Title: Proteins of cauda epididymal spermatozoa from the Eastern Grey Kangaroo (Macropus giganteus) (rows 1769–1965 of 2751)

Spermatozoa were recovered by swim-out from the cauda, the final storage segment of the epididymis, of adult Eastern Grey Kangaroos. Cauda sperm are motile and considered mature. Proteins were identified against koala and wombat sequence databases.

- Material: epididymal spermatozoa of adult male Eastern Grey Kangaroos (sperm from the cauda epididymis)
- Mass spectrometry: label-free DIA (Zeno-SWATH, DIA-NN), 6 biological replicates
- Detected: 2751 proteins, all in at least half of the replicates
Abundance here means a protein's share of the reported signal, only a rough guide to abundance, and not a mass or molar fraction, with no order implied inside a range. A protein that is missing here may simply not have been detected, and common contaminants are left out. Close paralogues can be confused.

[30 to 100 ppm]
gene	protein_name	organism
A0A4X2L963	Uncharacterized protein	Vombatus ursinus
ABCA5	Cholesterol transporter ABCA5	Phascolarctos cinereus
ABHD17A	palmitoyl-protein hydrolase	Vombatus ursinus
ACACA	Acetyl-CoA carboxylase 1	Phascolarctos cinereus
ACO1	Cytoplasmic aconitate hydratase	Vombatus ursinus
ACPP	acid phosphatase	Phascolarctos cinereus
ACSS2	Propionate--CoA ligase	Vombatus ursinus
ACTL7A	Actin-like protein 7A	Phascolarctos cinereus
ACTL9	Actin like 9	Vombatus ursinus
ACY1	N-acyl-aliphatic-L-amino acid amidohydrolase	Phascolarctos cinereus
ADD1	Alpha-adducin	Vombatus ursinus
ADPRHL2	ADP-ribosylhydrolase ARH3	Phascolarctos cinereus
ALPL	Alkaline phosphatase	Vombatus ursinus
ANKRD45	Ankyrin repeat domain 45	Vombatus ursinus
ANKRD49	Ankyrin repeat domain 49	Vombatus ursinus
AP1G1	AP-1 complex subunit gamma	Vombatus ursinus
AP2B1	AP complex subunit beta	Phascolarctos cinereus
APEX1	DNA repair nuclease/redox regulator APEX1	Phascolarctos cinereus
APPL2	DCC-interacting protein 13-beta	Vombatus ursinus
ARL2	ADP-ribosylation factor-like protein 2	Vombatus ursinus
ARL6	ADP-ribosylation factor-like protein 6	Phascolarctos cinereus
ARMC8	Armadillo repeat-containing protein 8	Vombatus ursinus
ASNA1	Guided entry of tail-anchored proteins factor 3, ATPase	Vombatus ursinus
ATL3	Atlastin GTPase 3	Vombatus ursinus
ATP13A1	Endoplasmic reticulum transmembrane helix translocase	Phascolarctos cinereus
ATP1B1	Sodium/potassium-transporting ATPase subunit beta	Phascolarctos cinereus
BCL2L15	BCL2 like 15	Vombatus ursinus
BIN1	Bridging integrator 1	Vombatus ursinus
CA8	Carbonic anhydrase-related protein	Phascolarctos cinereus
CAD	Multifunctional protein CAD	Phascolarctos cinereus
CARNS1	Carnosine synthase 1	Phascolarctos cinereus
CAVIN1	Caveolae associated protein 1	Vombatus ursinus
CCDC146	Coiled-coil domain-containing protein 146	Phascolarctos cinereus
CDC37	Hsp90 co-chaperone Cdc37	Vombatus ursinus
CDK5RAP3	LOW QUALITY PROTEIN: CDK5 regulatory subunit-associated protein 3	Phascolarctos cinereus
CFAP61	Cilia- and flagella-associated protein 61 isoform X2	Phascolarctos cinereus
CFAP69	Cilia- and flagella-associated protein 69 isoform X1	Phascolarctos cinereus
CLINT1	Clathrin interactor 1	Vombatus ursinus
CLMN	Calmin	Vombatus ursinus
CNN1	Calponin	Vombatus ursinus
COL14A1	Collagen alpha-1(XIV) chain	Vombatus ursinus
COMT	Catechol O-methyltransferase	Vombatus ursinus
COPS2	COP9 signalosome complex subunit 2	Vombatus ursinus
CPNE1	Copine-1	Vombatus ursinus
CTNND1	Catenin delta 1	Vombatus ursinus
CUL1	Cullin-1	Vombatus ursinus
CUNH1orf123	CXXC motif containing zinc binding protein	Phascolarctos cinereus
CUNH6orf163	Uncharacterized protein C6orf163 homolog isoform X1	Phascolarctos cinereus
CYB5R1	NADH-cytochrome b5 reductase	Vombatus ursinus
CYFIP1	Cytoplasmic FMR1-interacting protein	Vombatus ursinus
DAB2	Disabled homolog 2 isoform X1	Phascolarctos cinereus
DCTN2	Dynactin subunit 2	Vombatus ursinus
DCTN3	Dynactin subunit 3	Vombatus ursinus
DDHD1	DDHD domain containing 1	Vombatus ursinus
DDX1	ATP-dependent RNA helicase	Phascolarctos cinereus
DDX5	Probable ATP-dependent RNA helicase DDX5	Phascolarctos cinereus
DHRS1	Dehydrogenase/reductase SDR family member 1	Phascolarctos cinereus
DHX9	ATP-dependent RNA helicase A	Phascolarctos cinereus
DNAH6	Dynein axonemal heavy chain 6	Vombatus ursinus
DNAJA2	DnaJ homolog subfamily A member 2	Vombatus ursinus
DRC7	Dynein regulatory complex subunit 7 isoform X1	Phascolarctos cinereus
DUSP3	Dual specificity protein phosphatase	Phascolarctos cinereus
DYNC1LI2	Dynein light intermediate chain	Phascolarctos cinereus
ECHDC3	Enoyl-CoA hydratase domain-containing protein 3, mitochondrial	Phascolarctos cinereus
EEF1E1	Eukaryotic translation elongation factor 1 epsilon-1	Vombatus ursinus
EFHB	EF-hand domain family member B	Vombatus ursinus
EIF3A	Eukaryotic translation initiation factor 3 subunit A	Vombatus ursinus
EIF3J	Eukaryotic translation initiation factor 3 subunit J	Phascolarctos cinereus
EIF3K	Eukaryotic translation initiation factor 3 subunit K	Vombatus ursinus
EMC8	ER membrane protein complex subunit 8	Vombatus ursinus
ENOPH1	Enolase-phosphatase E1 isoform X1	Phascolarctos cinereus
ERGIC3	Endoplasmic reticulum-Golgi intermediate compartment protein	Vombatus ursinus
FAM129A	Protein Niban	Phascolarctos cinereus
FAM151B	Zinc finger FYVE domain-containing protein 16	Vombatus ursinus
FAM183A	Protein FAM183A	Phascolarctos cinereus
FNTA	Protein farnesyltransferase/geranylgeranyltransferase type-1 subunit alpha	Vombatus ursinus
FNTB	Protein farnesyltransferase subunit beta	Vombatus ursinus
FRK	Tyrosine-protein kinase	Vombatus ursinus
GDE1	Glycerophosphodiester phosphodiesterase 1 isoform X1	Phascolarctos cinereus
GK5	Glycerol kinase 5	Vombatus ursinus
GMPR	GMP reductase	Vombatus ursinus
GMPR2	GMP reductase	Vombatus ursinus
GOLM1	Golgi membrane protein 1	Phascolarctos cinereus
GOPC	Golgi-associated PDZ and coiled-coil motif-containing protein	Vombatus ursinus
GORASP2	Golgi reassembly stacking protein 2	Vombatus ursinus
GPS1	COP9 signalosome complex subunit 1	Vombatus ursinus
HDAC1	Histone deacetylase 1	Vombatus ursinus
HP1BP3	Heterochromatin protein 1-binding protein 3	Phascolarctos cinereus
HSD17B8	(3R)-3-hydroxyacyl-CoA dehydrogenase	Vombatus ursinus
HSPA4	Heat shock 70 kDa protein 4	Vombatus ursinus
HYDIN	LOW QUALITY PROTEIN: hydrocephalus-inducing protein homolog	Phascolarctos cinereus
IDH3G	Isocitrate dehydrogenase [NAD] subunit, mitochondrial	Phascolarctos cinereus
IQANK1	IQ motif and ankyrin repeat containing 1	Vombatus ursinus
IQUB	IQ and ubiquitin-like domain-containing protein isoform X1	Phascolarctos cinereus
KIF5B	Kinesin-like protein	Vombatus ursinus
LANCL1	Glutathione S-transferase LANCL1	Vombatus ursinus
LIN7C	Protein lin-7 homolog	Vombatus ursinus
LOC110199039	Calmodulin-A-like	Phascolarctos cinereus
LOC110211154	Uncharacterized protein LOC110211154 isoform X1	Phascolarctos cinereus
LOC110220573	DnaJ homolog subfamily A member 1	Phascolarctos cinereus
LOC110220929	SLC35A4 upstream open reading frame protein	Phascolarctos cinereus
LOC114028504	ER membrane protein complex subunit 1	Vombatus ursinus
LOC114029996	peptidylprolyl isomerase	Vombatus ursinus
LOC114031420	KH domain-containing RNA-binding protein QKI	Vombatus ursinus
LOC114040494	Spermatogenesis-associated protein 20	Vombatus ursinus
LPIN3	phosphatidate phosphatase	Phascolarctos cinereus
MAN1A1	alpha-1,2-Mannosidase	Vombatus ursinus
MAPK1	Mitogen-activated protein kinase	Vombatus ursinus
MAPK3	Mitogen-activated protein kinase	Vombatus ursinus
MBOAT7	Leukocyte receptor cluster member 4	Vombatus ursinus
MCU	Calcium uniporter protein	Vombatus ursinus
MEAK7	MTOR-associated protein MEAK7	Vombatus ursinus
MLYCD	Malonyl-CoA decarboxylase, mitochondrial	Phascolarctos cinereus
MMAA	Metabolism of cobalamin associated A	Vombatus ursinus
MNS1	Meiosis-specific nuclear structural protein 1	Phascolarctos cinereus
MTCH1	Mitochondrial carrier homolog 1	Vombatus ursinus
MUT	Methylmalonyl-CoA mutase, mitochondrial	Phascolarctos cinereus
NADK2	NAD kinase 2, mitochondrial	Phascolarctos cinereus
NAP1L4	Nucleosome assembly protein 1 like 4	Vombatus ursinus
NCK1	Cytoplasmic protein	Vombatus ursinus
NCLN	Nicalin	Vombatus ursinus
NCSTN	Nicastrin	Vombatus ursinus
NDUFB5	NADH dehydrogenase [ubiquinone] 1 beta subcomplex subunit 5, mitochondrial	Phascolarctos cinereus
NIF3L1	NIF3-like protein 1	Phascolarctos cinereus
NONO	Non-POU domain-containing octamer-binding protein	Vombatus ursinus
NUDT5	ADP-sugar pyrophosphatase	Vombatus ursinus
NUP160	Nucleoporin 160	Vombatus ursinus
NUP188	Nucleoporin NUP188	Vombatus ursinus
NUP58	Nucleoporin 58	Vombatus ursinus
OAT	Ornithine aminotransferase	Vombatus ursinus
ODR4	Protein odr-4 homolog	Vombatus ursinus
OLA1	Obg-like ATPase 1	Vombatus ursinus
PDCD6	Programmed cell death protein 6	Vombatus ursinus
PDK1	Protein-serine/threonine kinase	Vombatus ursinus
PEBP4	Phosphatidylethanolamine binding protein 4	Vombatus ursinus
PFKL	ATP-dependent 6-phosphofructokinase	Phascolarctos cinereus
PGAM5	Serine/threonine-protein phosphatase PGAM5, mitochondrial	Vombatus ursinus
PGS1	CDP-diacylglycerol--glycerol-3-phosphate 3-phosphatidyltransferase	Vombatus ursinus
PLXNB2	Plexin-B2	Phascolarctos cinereus
PNPT1	Polyribonucleotide nucleotidyltransferase 1, mitochondrial	Vombatus ursinus
PPL	Periplakin	Phascolarctos cinereus
PPM1A	protein-serine/threonine phosphatase	Vombatus ursinus
PPP2R2A	Serine/threonine-protein phosphatase 2A 55 kDa regulatory subunit B	Phascolarctos cinereus
PPP3CA	Serine/threonine-protein phosphatase	Vombatus ursinus
PPP6C	Serine/threonine-protein phosphatase	Phascolarctos cinereus
PREB	Prolactin regulatory element-binding protein	Vombatus ursinus
PSAP	Prosaposin	Vombatus ursinus
PUDP	Pseudouridine-5'-phosphatase	Vombatus ursinus
PURA	Purine rich element binding protein A	Vombatus ursinus
RAB35	Ras-related protein Rab-35	Phascolarctos cinereus
RAB43	Ras-related protein Rab-43	Phascolarctos cinereus
RAB4A	Ras-related protein Rab-4	Phascolarctos cinereus
RAB5A	small monomeric GTPase	Vombatus ursinus
REEP5	Receptor expression-enhancing protein	Vombatus ursinus
RHOT1	Mitochondrial Rho GTPase	Phascolarctos cinereus
RPIA	Ribose-5-phosphate isomerase	Vombatus ursinus
RPL37A	Large ribosomal subunit protein eL43	Vombatus ursinus
RSU1	Ras suppressor protein 1	Phascolarctos cinereus
SAXO4	Stabilizer of axonemal microtubules 4	Vombatus ursinus
SCAMP3	Secretory carrier-associated membrane protein	Phascolarctos cinereus
SCFD1	Sec1 family domain-containing protein 1	Vombatus ursinus
SCLY	Selenocysteine lyase	Vombatus ursinus
SEC63	Translocation protein SEC63 homolog	Phascolarctos cinereus
SEPSECS	O-phosphoseryl-tRNA(Sec) selenium transferase	Vombatus ursinus
SERPINH1	Serpin H1	Vombatus ursinus
SGPL1	Sphingosine-1-phosphate lyase 1	Vombatus ursinus
SHMT2	Serine hydroxymethyltransferase	Vombatus ursinus
SLC25A44	Solute carrier family 25 member 44	Vombatus ursinus
SLC27A1	Arachidonate--CoA ligase	Vombatus ursinus
SLC7A8	Large neutral amino acids transporter small subunit 2	Vombatus ursinus
SNRPD2	Small nuclear ribonucleoprotein Sm D2	Phascolarctos cinereus
SPTBN1	Spectrin beta chain	Vombatus ursinus
SRP54	Signal recognition particle 54 kDa protein	Vombatus ursinus
STRAP	Serine-threonine kinase receptor-associated protein	Vombatus ursinus
STX2	Syntaxin-2	Vombatus ursinus
SUOX	Sulfite oxidase, mitochondrial	Phascolarctos cinereus
SYK	Tyrosine-protein kinase SYK	Vombatus ursinus
SYNCRIP	Synaptotagmin binding cytoplasmic RNA interacting protein	Vombatus ursinus
SYNJ1	Synaptojanin-1	Vombatus ursinus
THEM6	Protein THEM6	Phascolarctos cinereus
TIMM10	Mitochondrial import inner membrane translocase subunit	Vombatus ursinus
TMEM65	Transmembrane protein 65 isoform X1	Phascolarctos cinereus
TPD52L1	TPD52 like 1	Vombatus ursinus
TRAPPC1	Trafficking protein particle complex subunit	Vombatus ursinus
TSFM	Elongation factor Ts, mitochondrial	Vombatus ursinus
TSN	Translin	Vombatus ursinus
UBA3	NEDD8-activating enzyme E1 catalytic subunit	Phascolarctos cinereus
UBE2Z	Ubiquitin-conjugating enzyme E2 Z	Phascolarctos cinereus
UBLCP1	Ubiquitin-like domain-containing CTD phosphatase 1	Vombatus ursinus
UBQLN1	Ubiquilin-1 isoform X1	Phascolarctos cinereus
USP4	Ubiquitin carboxyl-terminal hydrolase	Vombatus ursinus
VAMP8	Vesicle-associated membrane protein 8	Vombatus ursinus
VAT1	Synaptic vesicle membrane protein VAT-1 homolog	Vombatus ursinus
VAT1L	Synaptic vesicle membrane protein VAT-1 homolog-like	Phascolarctos cinereus
XRN2	5'-3' exoribonuclease	Phascolarctos cinereus
YBX1	Nuclease-sensitive element-binding protein 1 isoform X1	Phascolarctos cinereus
ZMYND12	Zinc finger MYND domain-containing protein 12 isoform X2	Phascolarctos cinereus